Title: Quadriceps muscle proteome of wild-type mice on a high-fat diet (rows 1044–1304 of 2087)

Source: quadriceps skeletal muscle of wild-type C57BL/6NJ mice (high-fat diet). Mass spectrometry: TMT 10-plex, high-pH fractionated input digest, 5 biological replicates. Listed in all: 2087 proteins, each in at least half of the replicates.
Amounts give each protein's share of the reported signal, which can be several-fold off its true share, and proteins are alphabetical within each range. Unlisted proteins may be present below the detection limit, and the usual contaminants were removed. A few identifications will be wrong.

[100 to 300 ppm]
gene	accession	protein
Alkbh3	A2AKV6	Alpha-ketoglutarate-dependent dioxygenase alkB homolog 3
Atp5mk	Q78IK2	ATP synthase F(0) complex subunit k, mitochondrial
Cox7c	P17665	Cytochrome c oxidase subunit 7C, mitochondrial
Diap1	E9PV41	Protein diaphanous homolog 1
Erap1	Q9EQH2	Endoplasmic reticulum aminopeptidase 1
LOC102634333	E0CYV9	Uncharacterized protein C4orf54 homolog
Nub1	P54729	NEDD8 ultimate buster 1
Ptpa	P58389	Serine/threonine-protein phosphatase 2A activator
Pxn	A0A1D5RMM8	Paxillin
Rab1b	Q9D1G1	Ras-related protein Rab-1B
Rngtt	Q9DCC1	mRNA-capping enzyme
Tubb2a	Q7TMM9	Tubulin beta-2A chain
Ube2d1	P61080	Ubiquitin-conjugating enzyme E2 D1
Ube2k	A0A0J9YU07	Ubiquitin-conjugating enzyme E2 K

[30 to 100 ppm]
gene_name	accession	name
1300001I01Rik	A0A0R4J140	Clustered mitochondria protein homolog
9030617O03Rik	E9QMK9	D-glutamate cyclase, mitochondrial
Acacb	E9Q4Z2	Acetyl-CoA carboxylase 2
Acad9	Q8JZN5	Complex I assembly factor ACAD9, mitochondrial
Adprh	P54923	ADP-ribosylhydrolase ARH1
Agpat3	Q9D517	1-acyl-sn-glycerol-3-phosphate acyltransferase gamma
Ahsa1	Q8BK64	Activator of 90 kDa heat shock protein ATPase homolog 1
Ak2	Q9WTP6	Adenylate kinase 2, mitochondrial
Akr1e2	Q9DCT1	1,5-anhydro-D-fructose reductase
Alpk3	Q924C5	Alpha-protein kinase 3
Ank1	G5E8J2	Ankyrin-1
Ank3	S4R2S8	Ankyrin-3
Ano10	Q8BH79	Anoctamin-10
Anp32a	O35381	Acidic leucine-rich nuclear phosphoprotein 32 family member A
Anpep	P97449	Aminopeptidase N
Ap1g1	Q8CBB7	AP-1 complex subunit gamma
Apmap	Q9D7N9	Adipocyte plasma membrane-associated protein
Apoc1	P34928	Apolipoprotein C-I
Aqp1	Q02013	Aquaporin-1
Arl6ip5	Q8R5J9	PRA1 family protein 3
Arl8b	Q9CQW2	ADP-ribosylation factor-like protein 8B
Armt1	A6H630	Damage-control phosphatase ARMT1
Arpc1b	Q9WV32	Actin-related protein 2/3 complex subunit 1B
Arpc2	Q9CVB6	Actin-related protein 2/3 complex subunit 2
As3mt	Q91WU5	Arsenite methyltransferase
Atp2a3	E9Q559	Calcium-transporting ATPase
Atp2b1	G5E829	Plasma membrane calcium-transporting ATPase 1
Atp5mj	P56379	ATP synthase F(0) complex subunit j, mitochondrial
Bckdha	Q3U3J1	2-oxoisovalerate dehydrogenase subunit alpha
Bet1	O35623	BET1 homolog
Bles03	Q8VD62	UPF0696 protein C11orf68 homolog
Blvrb	Q923D2	Flavin reductase (NADPH)
C030006K11Rik	Q8VE95	UPF0598 protein C8orf82 homolog
C4b	P01029	Complement C4-B
Cacng1	O70578	Voltage-dependent calcium channel gamma-1 subunit
Calu	Q6XLQ8	Calumenin
Camk2d	A0A0G2JGS4	Calcium/calmodulin-dependent protein kinase type II subunit delta
Capg	Q99LB4	Capping protein (Actin filament), gelsolin-like
Capzb	P47757	F-actin-capping protein subunit beta
Cav1	H3BKG0	Caveolin-1
Cbr2	P08074	Carbonyl reductase [NADPH] 2
Ccdc43	Q9CR29	Coiled-coil domain-containing protein 43
Cd55	Q61475	Complement decay-accelerating factor, GPI-anchored
Cfi	Q61129	Complement factor I
Cilp2	D3Z7H8	Cartilage intermediate layer protein 2
Cisd2	Q9CQB5	CDGSH iron-sulfur domain-containing protein 2
Clasp1	E9Q6L0	CLIP-associating protein 1
Clpb	Q60649	Mitochondrial disaggregase
Cltb	Q6IRU5	Clathrin light chain B
Coa7	Q921H9	Cytochrome c oxidase assembly factor 7
Col15a1	O35206	Collagen alpha-1(XV) chain
Col5a3	Q9JLI2	Collagen type V alpha 3 chain
Cops6	O88545	COP9 signalosome complex subunit 6
Cops8	Q8VBV7	COP9 signalosome complex subunit 8
Coq5	Q9CXI0	2-methoxy-6-polyprenyl-1,4-benzoquinol methylase, mitochondrial
Coro6	Q920M5	Coronin-6
Cox6a2	P43023	Cytochrome c oxidase subunit 6A2, mitochondrial
Crip2	Q9DCT8	Cysteine-rich protein 2
Csrp1	P97315	Cysteine and glycine-rich protein 1
Cst3	P21460	Cystatin-C
Ctps1	P70698	CTP synthase 1
Cul1	Q3TPM3	Cullin-1
Cul2	Q9D4H8	Cullin-2
Cyb5	G5E850	Cytochrome b5
Cyb5b	Q9CQX2	Cytochrome b5 type B
Czib	Q8BHG2	CXXC motif containing zinc binding protein
Dag1	Q62165	Dystroglycan 1
Dcakd	Q8BHC4	Dephospho-CoA kinase domain-containing protein
Dctn4	Q8CBY8	Dynactin subunit 4
Dcun1d1	Q9QZ73	DCN1-like protein 1
Ddx19a	Q61655	ATP-dependent RNA helicase DDX19A
Ddx5	Q61656	Probable ATP-dependent RNA helicase DDX5
Dnajb11	Q99KV1	DnaJ homolog subfamily B member 11
Dnajb5	A2AG30	DnaJ homolog subfamily B member 5
Dnajc11	Q5U458	DnaJ homolog subfamily C member 11
Dnajc3	Q91YW3	DnaJ homolog subfamily C member 3
Dpp3	Q99KK7	Dipeptidyl peptidase 3
Dpysl3	E9PWE8	Dihydropyrimidinase-related protein 3
Dusp29	Q8BK84	Dual specificity phosphatase 29
Ehbp1l1	E9QP49	EH domain-binding protein 1-like protein 1
Eif2s1	Q6ZWX6	Eukaryotic translation initiation factor 2 subunit 1
Eif3h	Q91WK2	Eukaryotic translation initiation factor 3 subunit H
Eif3l	Q8QZY1	Eukaryotic translation initiation factor 3 subunit L
Eif4h	Q9WUK2	Eukaryotic translation initiation factor 4H
Esyt1	Q3U7R1	Extended synaptotagmin-1
Ethe1	Q9DCM0	Persulfide dioxygenase ETHE1, mitochondrial
Fahd2a	Q3TC72	Oxaloacetate tautomerase Fahd2a, mitochondrial
Farsa	Q8C0C7	Phenylalanine--tRNA ligase alpha subunit
Fasn	P19096	Fatty acid synthase
Fbxo40	P62932	F-box only protein 40
Filip1	Q9CS72	Filamin-A-interacting protein 1
Fitm1	Q91V79	Fat storage-inducing transmembrane protein 1
Flad1	Q8R123	FAD synthase
Fn1	A0A087WS56	Fibronectin
Fn3k	Q9ER35	Fructosamine-3-kinase
Glrx5	Q80Y14	Glutaredoxin-related protein 5, mitochondrial
Gm11214	V9GX06	Predicted gene 11214
Gm20431	E9PY39	Predicted gene 20431
Gnb1	P62874	Guanine nucleotide-binding protein G(I)/G(S)/G(T) subunit beta-1
Gpcpd1	Q8C0L9	Glycerophosphocholine phosphodiesterase GPCPD1
Gpd1l	Q3ULJ0	Glycerol-3-phosphate dehydrogenase 1-like protein
Gpt	Q8QZR5	Alanine aminotransferase 1
Gpt2	Q8BGT5	Alanine aminotransferase 2
Grb2	Q60631	Growth factor receptor-bound protein 2
Gsr	P47791	Glutathione reductase, mitochondrial
H2ax	P27661	Histone H2AX
Hectd1	Q69ZR2	E3 ubiquitin-protein ligase HECTD1
Hmgn1	P18608	Non-histone chromosomal protein HMG-14
Hnrnpl	Q8R081	Heterogeneous nuclear ribonucleoprotein L
Homer1	Q9Z2Y3	Homer protein homolog 1
Hook3	Q8BUK6	Protein Hook homolog 3
Hrc	G5E8J6	Histidine-rich calcium-binding protein
Hsd17b8	P50171	(3R)-3-hydroxyacyl-CoA dehydrogenase
Hsp90aa1	P07901	Heat shock protein HSP 90-alpha
Hspa12b	Q9CZJ2	Heat shock 70 kDa protein 12B
Inppl1	A0A087WPT7	Phosphatidylinositol 3,4,5-trisphosphate 5-phosphatase 2
Ipo5	Q8BKC5	Importin-5
Isca1	Q9D924	Iron-sulfur cluster assembly 1 homolog, mitochondrial
Isoc1	Q91V64	Isochorismatase domain-containing protein 1
Kgd4	Q9CQX8	Alpha-ketoglutarate dehydrogenase component 4
Khsrp	Q3U0V1	Far upstream element-binding protein 2
Kpna1	Q60960	Importin subunit alpha-5
L2hgdh	Q91YP0	L-2-hydroxyglutarate dehydrogenase, mitochondrial
Lasp1	Q61792	LIM and SH3 domain protein 1
Ldb3	E9PYJ9	LIM domain-binding protein 3
Lims1	E9QP62	LIM and senescent cell antigen-like-containing domain protein
Lipe	E9Q4M2	Hormone-sensitive lipase
Lmnb2	A0A0R4J0Q5	Lamin-B2
Lpp	Q8BFW7	Lipoma-preferred partner homolog
Lrpap1	P55302	Alpha-2-macroglobulin receptor-associated protein
Lypla2	Q9WTL7	Acyl-protein thioesterase 2
Manf	Q80ZP8	Armet protein
Mapk14	P47811	Mitogen-activated protein kinase 14
Mapk8	Q7TSJ7	Mitogen-activated protein kinase
Mapt	A0A0A0MQC7	Microtubule-associated protein
Mat2b	Q99LB6	Methionine adenosyltransferase 2 subunit beta
Matr3	Q8K310	Matrin-3
Mcu	Q3UMR5	Calcium uniporter protein, mitochondrial
Mecr	Q9DCS3	Enoyl-[acyl-carrier-protein] reductase, mitochondrial
Memo1	Q91VH6	Protein MEMO1
Metap1	Q8BP48	Methionine aminopeptidase 1
Mettl26	Q9DCS2	Methyltransferase-like 26
Mfge8	P21956	Lactadherin
Mgll	D3YYS6	Monoglyceride lipase
Mrc1	Q61830	Macrophage mannose receptor 1
Mrpl11	Q9CQF0	Large ribosomal subunit protein uL11m
Msi2	Q920Q6	RNA-binding protein Musashi homolog 2
Mtnd5	P03921	NADH-ubiquinone oxidoreductase chain 5
Mtpn	P62774	Myotrophin
Myh8	P13542	Myosin-8
Myo18a	Q9JMH9	Unconventional myosin-XVIIIa
Myoc	O70624	Myocilin
Naa15	A0A0A6YW80	N-alpha-acetyltransferase 15, NatA auxiliary subunit
Nars	A0A498WGK2	Asparaginyl-tRNA synthetase
Ndufb11	O09111	NADH dehydrogenase [ubiquinone] 1 beta subcomplex subunit 11, mitochondrial
Nedd4	P46935	E3 ubiquitin-protein ligase NEDD4
Nif3l1	Q9EQ80	NIF3-like protein 1
Nol3	Q9D1X0	Nucleolar protein 3
Npepl1	Q6NSR8	Probable aminopeptidase NPEPL1
Nsfl1c	Q9CZ44	NSFL1 cofactor p47
Nt5c1a	A3KFX0	Cytosolic 5'-nucleotidase 1A
Nudt9	Q8BVU5	ADP-ribose pyrophosphatase, mitochondrial
Oard1	Q8R5F3	ADP-ribose glycohydrolase OARD1
Ociad2	Q9D8W7	OCIA domain-containing protein 2
Ostf1	Q62422	Osteoclast-stimulating factor 1
Otub1	D3YWF6	Ubiquitin thioesterase OTUB1
Pafah1b1	P63005	Platelet-activating factor acetylhydrolase IB subunit beta
Parp1	Q921K2	Poly [ADP-ribose] polymerase
Pdia4	A0A0R4J0Z1	Protein disulfide-isomerase A4
Pfdn4	Q3UWL8	Prefoldin subunit 4
Pin1	Q9QUR7	Peptidyl-prolyl cis-trans isomerase NIMA-interacting 1
Pin4	Q9CWW6	Peptidyl-prolyl cis-trans isomerase NIMA-interacting 4
Plaa	P27612	Phospholipase A-2-activating protein
Pm20d2	A3KG59	Xaa-Arg dipeptidase
Pnkp	Q9JLV6	Bifunctional polynucleotide phosphatase/kinase
Ppib	P24369	Peptidyl-prolyl cis-trans isomerase B
Ppm1b	P36993	Protein phosphatase 1B
Ppp1cb	P62141	Serine/threonine-protein phosphatase PP1-beta catalytic subunit
Ppp1r12b	A6H644	Protein phosphatase 1 regulatory subunit
Prkacb	P68181	cAMP-dependent protein kinase catalytic subunit beta
Prkag1	O54950	5'-AMP-activated protein kinase subunit gamma-1
Prkca	Q4VA93	Protein kinase C
Prkcq	Q02111	Protein kinase C theta type
Prune1	Q8BIW1	Exopolyphosphatase PRUNE1
Psap	K3W4L3	Prosaposin
Psma5	Q9Z2U1	Proteasome subunit alpha type-5
Psmb2	Q9R1P3	Proteasome subunit beta type-2
Psmb4	P99026	Proteasome subunit beta type-4
Psme1	P97371	Proteasome activator complex subunit 1
Ptges2	Q8BWM0	Prostaglandin E synthase 2
Ptrh2	Q8R2Y8	Peptidyl-tRNA hydrolase 2, mitochondrial
Purb	O35295	Transcriptional regulator protein Pur-beta
Qars1	Q8BML9	Glutamine--tRNA ligase
Rab18	A0A3Q4EI12	Ras-related protein Rab-18
Ranbp1	P34022	Ran-specific GTPase-activating protein
Rap1b	Q99JI6	Ras-related protein Rap-1b
Rbbp9	O88851	Serine hydrolase RBBP9
Rnf114	Q9ET26	E3 ubiquitin-protein ligase RNF114
Rnf123	Q5XPI3	E3 ubiquitin-protein ligase RNF123
Rnpep	E9PYF1	Aminopeptidase B
Rpl31	P62900	Large ribosomal subunit protein eL31
Rpl9-ps6	A0A140T8T4	Ribosomal protein L9, pseudogene 6
Rps14	D3YVF4	40S ribosomal protein S14
Rps20	P60867	Small ribosomal subunit protein uS10
RtcA	Q9D7H3	RNA 3'-terminal phosphate cyclase
S100a10	P08207	Protein S100-A10
S100a11	P50543	Protein S100-A11
S100a13	P97352	Protein S100-A13
S100a4	A0A0G2JGD2	Protein S100-A4
Sar1a	Q99JZ4	GTP-binding protein SAR1a
Sdhc	Q9CZB0	Succinate dehydrogenase cytochrome b560 subunit, mitochondrial
Sdr39u1	Q5M8N4	Epimerase family protein SDR39U1
Septin2	P42208	Septin-2
Serpinb1a	Q9D154	Leukocyte elastase inhibitor A
Serpind1	P49182	Heparin cofactor 2
Serpine2	A0A087WQ70	Glia-derived nexin
Sh3glb1	Q9JK48	Endophilin-B1
Sirt2	Q8VDQ8	NAD-dependent protein deacetylase sirtuin-2
Slc25a42	Q8R0Y8	Mitochondrial coenzyme A transporter SLC25A42
Snx2	Q9CWK8	Sorting nexin-2
Spg20	D3Z3F8	Spastic paraplegia 20, spartin (Troyer syndrome) homolog (human)
Sri	Q6P069	Sorcin
Ssbp1	Q9CYR0	Single-stranded DNA-binding protein, mitochondrial
Stbd1	Q8C7E7	Starch-binding domain-containing protein 1
Strip1	Q8C079	Striatin-interacting protein 1
Strn3	Q9ERG2	Striatin-3
Stt3b	A0A0R4J0D3	Dolichyl-diphosphooligosaccharide--protein glycosyltransferase subunit STT3B
Stxbp3	Q60770	Syntaxin-binding protein 3
Timm13	P62075	Mitochondrial import inner membrane translocase subunit Tim13
Timm8a1	Q9WVA2	Mitochondrial import inner membrane translocase subunit Tim8 A
Tmem109	D3Z0I8	Transmembrane protein 109
Tmx2	Q9D710	Thioredoxin-related transmembrane protein 2
Tpp2	Q64514	Tripeptidyl-peptidase 2
Txnrd2	A0A0M3HEQ0	Thioredoxin reductase 2, mitochondrial
Uba3	Q8C878	NEDD8-activating enzyme E1 catalytic subunit
Ubl5	E0CYW1	Ubiquitin-like protein 5
Ubxn4	A0A0R4J078	UBX domain-containing protein 4
Ufc1	Q9CR09	Ubiquitin-fold modifier-conjugating enzyme 1
Ufd1	P70362	Ubiquitin recognition factor in ER-associated degradation protein 1
Uros	P51163	Uroporphyrinogen-III synthase
Usp19	A0A0A6YWX1	Ubiquitin carboxyl-terminal hydrolase 19
Usp24	E9PV45	Ubiquitin carboxyl-terminal hydrolase 24
Usp4	A0A0A6YW28	Ubiquitin carboxyl-terminal hydrolase
Vbp1	P61759	Prefoldin subunit 3
Vmp1	Q99KU0	Vacuole membrane protein 1
Wfs1	Q3UN10	Wolframin
Wipi1	Q8R3E3	WD repeat domain phosphoinositide-interacting protein 1